**Caenorhabditis elegans cey-1, CSD domain-containing protein**

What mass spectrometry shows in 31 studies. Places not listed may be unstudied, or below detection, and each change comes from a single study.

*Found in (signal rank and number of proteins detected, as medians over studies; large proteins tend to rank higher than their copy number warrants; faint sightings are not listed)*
  dauer larva [no. 260 of 3100 (1 study)]
  larva [no. 310 of 3300 (1 study)]
  whole body [no. 540 of 4700 (7 studies, 320 to 1200)]
  adult worm [no. 410 of 2100 (1 study)]
  whole organism [no. 650 of 3800 (7 studies, 440 to 970)]
  L4 larva [no. 450 of 1700 (1 study)]
  embryo [no. 530 of 1900 (1 study)]
  whole animal [no. 830 of 4300 (5 studies, 140 to 1200)]
  whole worm [no. 540 of 1400 (1 study)]
  gonad [no. 800 of 2500 (1 study)]
  germline [no. 480 of 720 (1 study)]
  young adult [no. 1400 of 4900 (3 studies, 410 to 2100)]
  intestine [no. 1400 of 2100 (1 study)]

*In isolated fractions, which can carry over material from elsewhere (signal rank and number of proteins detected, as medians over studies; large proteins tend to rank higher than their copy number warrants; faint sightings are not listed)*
  whole-animal lysate, soluble fraction [no. 440 of 4000 (1 study)]

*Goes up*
  UV-B (60 mJ/cm2, 6 h) vs mock treatment, in whole L1 larvae of Caenorhabditis elegans (wild type N2): 1.6x (n=5)
  UV-B (60 mJ/cm2, 6 h) vs mock treatment, in whole L1 larvae of Caenorhabditis elegans lin-52(n771) mutants: 1.5x (n=5)
  day 6 vs day 0, wild type, in insoluble protein aggregates from Caenorhabditis elegans: 2.9x (n=3)
  added Sip1 vs no added chaperone, in soluble fraction of lysate from non-synchronized hsp-17 deletion Caenorhabditis elegans heated at 37 °C: 1.5x (n=4)
  day 5 vs day 1 of adulthood, wild type, in whole adult C. elegans worms: 2.2x (n=4)
  daf-2(e1370) vs wild type, both at day 15 of adulthood, in whole adult C. elegans worms: 1.9x (n=4)

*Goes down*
  adult day 5 vs adult day 1, in single whole adult Caenorhabditis elegans worms: 1.5x (n=11)
  added Sip1 vs no added chaperone, in insoluble fraction of lysate from non-synchronized hsp-17 deletion Caenorhabditis elegans heated at 37 °C: 1.7x (n=4)
  200 µg/mL silica nanoparticles vs water mock control, in whole 4-day-old adult Caenorhabditis elegans EG1285 unc-47p::GFP GABAergic reporter worms: 2.7x (n=6)

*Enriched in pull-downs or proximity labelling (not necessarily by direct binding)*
  UV-crosslinked vs non-crosslinked oligo(dT) capture, wild type, in oligo(dT) pull-downs from young adult wild-type Caenorhabditis elegans worms: 9.3x (n=2)

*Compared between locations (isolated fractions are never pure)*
  gonad vs intestine, single-worm tissue, in Caenorhabditis elegans: 3.8x higher (n=6)
  gonad vs intestine, tissue pooled from five worms, in Caenorhabditis elegans: 2.6x higher (n=4)
  gonad vs intestine, in Caenorhabditis elegans: 8.4x higher (n=3)